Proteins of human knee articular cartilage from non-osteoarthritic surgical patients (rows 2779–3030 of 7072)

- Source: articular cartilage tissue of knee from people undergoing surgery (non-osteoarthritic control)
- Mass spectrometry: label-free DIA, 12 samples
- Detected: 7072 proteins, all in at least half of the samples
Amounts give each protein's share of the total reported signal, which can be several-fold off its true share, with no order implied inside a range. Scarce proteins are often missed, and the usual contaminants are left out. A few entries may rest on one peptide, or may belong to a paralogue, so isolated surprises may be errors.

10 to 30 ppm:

| gene | protein id |
| --- | --- |
| ABAT | P80404 |
| ABCE1 | P61221 |
| ABI1 | Q8IZP0 |
| ACAA1 | P09110 |
| ACSL4 | O60488 |
| ACYP1 | P07311 |
| ADAR | P55265 |
| ADGRE5 | P48960 |
| ADPRS | Q9NX46 |
| AFG3L2 | Q9Y4W6 |
| AIF1L | Q9BQI0 |
| AIP | O00170 |
| ALG5 | Q9Y673 |
| ALG6 | Q9Y672 |
| ARFGAP2 | Q8N6H7 |
| ARHGAP17 | Q68EM7 |
| ARHGAP25 | P42331 |
| ARHGAP31 | Q2M1Z3 |
| ARHGEF1 | Q92888 |
| ARRB1 | P49407 |
| ASMTL | O95671 |
| ATP6V0D1 | P61421 |
| ATXN10 | Q9UBB4 |
| B4GAT1 | O43505 |
| BLOC1S1 | P78537 |
| BNIP2 | Q12982 |
| C1QTNF1 | Q9BXJ1 |
| C2orf49 | Q9BVC5 |
| CAB39L | Q9H9S4 |
| CAMK2G | Q13555 |
| CASP1 | P29466 |
| CASP4 | P49662 |
| CCDC6 | Q16204 |
| CD99L2 | Q8TCZ2 |
| CDC42SE2 | Q9NRR3 |
| CEPT1 | Q9Y6K0 |
| CLYBL | Q8N0X4 |
| COMMD10 | Q9Y6G5 |
| COMMD7 | Q86VX2 |
| COMMD9 | Q9P000 |
| COX5A | P20674 |
| CPT1A | P50416 |
| CPXM2 | Q8N436 |
| CREB1 | P16220 |
| CSDE1 | O75534 |
| CSF1R | P07333 |
| CSNK2A2 | P19784 |
| CTBS | Q01459 |
| CTDSPL2 | Q05D32 |
| CTNND1 | O60716 |
| CUL2 | Q13617 |
| DCAF7 | P61962 |
| DCPS | Q96C86 |
| DMTN | Q08495 |
| DNAJC11 | Q9NVH1 |
| DNAJC3 | Q13217 |
| DPAGT1 | Q9H3H5 |
| DRG1 | Q9Y295 |
| EI24 | O14681 |
| EIF2B1 | Q14232 |
| EIF2B2 | P49770 |
| EIF3D | O15371 |
| EML3 | Q32P44 |
| EPB41L1 | Q9H4G0 |
| EPM2AIP1 | Q7L775 |
| EPS15 | P42566 |
| ERI3 | O43414 |
| EXOC1 | Q9NV70 |
| EXOC2 | Q96KP1 |
| EXOC7 | Q9UPT5 |
| EXOSC7 | Q15024 |
| FAM120A | Q9NZB2 |
| FAM241A | Q8N8J7 |
| FBXO7 | Q9Y3I1 |
| FGF1 | P05230 |
| FLNC | Q14315 |
| FMC1 | Q96HJ9 |
| FUBP3 | Q96I24 |
| FYN | P06241 |
| FYTTD1 | Q96QD9 |
| GCHFR | P30047 |
| GCLC | P48506 |
| GIMAP1 | Q8WWP7 |
| GNL1 | P36915 |
| GOPC | Q9HD26 |
| GORASP2 | Q9H8Y8 |
| GSTA4 | O15217 |
| HGFAC | Q04756 |
| HMBS | P08397 |
| HMGA1 | P17096 |
| HOOK3 | Q86VS8 |
| HS1BP3 | Q53T59 |
| HSPA12B | Q96MM6 |
| HSPB8 | Q9UJY1 |
| HTRA2 | O43464 |
| ICAM1 | P05362 |
| IFT70A | Q86WT1 |
| IFT81 | Q8WYA0 |
| IGHV1-46 | P01743 |
| IGLV7-43 | P04211 |
| INF2 | Q27J81 |
| IPO9 | Q96P70 |
| ITGAM | P11215 |
| ITPA | Q9BY32 |
| KDELR2 | P33947 |
| KDELR3 | O43731 |
| KPNA4 | O00629 |
| L3HYPDH | Q96EM0 |
| LBR | Q14739 |
| LETMD1 | Q6P1Q0 |
| LGALS8 | O00214 |
| LMF2 | Q9BU23 |
| LMOD1 | P29536 |
| LPCAT3 | Q6P1A2 |
| LSM12 | Q3MHD2 |
| LSM3 | P62310 |
| MAP4K4 | O95819 |
| MAPK14 | Q16539 |
| MBNL1 | Q9NR56 |
| MCU | Q8NE86 |
| MICOS13 | Q5XKP0 |
| MINDY3 | Q9H8M7 |
| MPC1 | Q9Y5U8 |
| MRPL17 | Q9NRX2 |
| MRPL39 | Q9NYK5 |
| MT-CO1 | P00395 |
| MT-ND1 | P03886 |
| MTHFS | P49914 |
| MVB12A | Q96EY5 |
| MYBPC2 | Q14324 |
| MYH14 | Q7Z406 |
| NADK2 | Q4G0N4 |
| NAGLU | P54802 |
| NCF4 | Q15080 |
| NDUFA1 | O15239 |
| NEK9 | Q8TD19 |
| NFIX | Q14938 |
| NOP10 | Q9NPE3 |
| NUBP1 | P53384 |
| NUCB2 | P80303 |
| NUDC | Q9Y266 |
| NUMB | P49757 |
| OAS3 | Q9Y6K5 |
| OGA | O60502 |
| OPA3 | Q9H6K4 |
| OPTN | Q96CV9 |
| OSBP | P22059 |
| OSTC | Q9NRP0 |
| PBDC1 | Q9BVG4 |
| PCDH12 | Q9NPG4 |
| PCK1 | P35558 |
| PDLIM4 | P50479 |
| PGAM2 | P15259 |
| PLEK | P08567 |
| PLSCR3 | Q9NRY6 |
| PLXNB2 | O15031 |
| PMPCA | Q10713 |
| POLR2E | P19388 |
| PPP1R12A | O14974 |
| PPP6R1 | Q9UPN7 |
| PRKCD | Q05655 |
| PROZ | P22891 |
| PRSS23 | O95084 |
| PSMB10 | P40306 |
| PSME3 | P61289 |
| PTP4A1 | Q93096 |
| PTPRCAP | Q14761 |
| QPRT | Q15274 |
| QTRT2 | Q9H974 |
| RAB27A | P51159 |
| RAE1 | P78406 |
| RBMXL1 | Q96E39 |
| RCN2 | Q14257 |
| RDH14 | Q9HBH5 |
| RIC8A | Q9NPQ8 |
| RPL36A | P83881 |
| RPS6KA3 | P51812 |
| RSL1D1 | O76021 |
| RUSF1 | Q96GQ5 |
| RWDD1 | Q9H446 |
| S100A16 | Q96FQ6 |
| SART3 | Q15020 |
| SDC2 | P34741 |
| SEC24C | P53992 |
| SELENOH | Q8IZQ5 |
| SEPTIN4 | O43236 |
| SF3B1 | O75533 |
| SGCE | O43556 |
| SGPL1 | O95470 |
| SH3GLB2 | Q9NR46 |
| SHFL | Q9NUL5 |
| SLC16A3 | O15427 |
| SLC16A7 | O60669 |
| SLC25A22 | Q9H936 |
| SLC27A3 | Q5K4L6 |
| SLC30A9 | Q6PML9 |
| SLC3A2 | P08195 |
| SLC43A2 | Q8N370 |
| SLC66A3 | Q8N755 |
| SLC8A3 | P57103 |
| SLFN5 | Q08AF3 |
| SLK | Q9H2G2 |
| SMPD4 | Q9NXE4 |
| SMYD5 | Q6GMV2 |
| SNRNP40 | Q96DI7 |
| SNRPA1 | P09661 |
| SORD | Q00796 |
| SSPN | Q14714 |
| STAT2 | P52630 |
| STIM1 | Q13586 |
| STON1 | Q9Y6Q2 |
| STX5 | Q13190 |
| SUSD2 | Q9UGT4 |
| SYNM | O15061 |
| SYVN1 | Q86TM6 |
| TBXAS1 | P24557 |
| TCERG1 | O14776 |
| TGFBR1 | P36897 |
| THEM4 | Q5T1C6 |
| THOC3 | Q96J01 |
| THRAP3 | Q9Y2W1 |
| TM7SF2 | O76062 |
| TM9SF2 | Q99805 |
| TMEM214 | Q6NUQ4 |
| TMX2 | Q9Y320 |
| TNKS1BP1 | Q9C0C2 |
| TOP1 | P11387 |
| TP53I3 | Q53FA7 |
| TP53RK | Q96S44 |
| TRAPPC4 | Q9Y296 |
| TRARG1 | Q8IXB3 |
| TRIM22 | Q8IYM9 |
| TSFM | P43897 |
| TSPAN7 | P41732 |
| TXNRD1 | Q16881 |
| UBA3 | Q8TBC4 |
| UMPS | P11172 |
| UNC5B | Q8IZJ1 |
| USP39 | Q53GS9 |
| USP9X | Q93008 |
| VAC14 | Q08AM6 |
| VAMP7 | P51809 |
| VAT1L | Q9HCJ6 |
| VPS16 | Q9H269 |
| VPS35L | Q7Z3J2 |
| VPS4A | Q9UN37 |
| WASHC3 | Q9Y3C0 |
| WDR82 | Q6UXN9 |
| XPO7 | Q9UIA9 |
| XPOT | O43592 |
| YAP1 | P46937 |
| YIF1A | O95070 |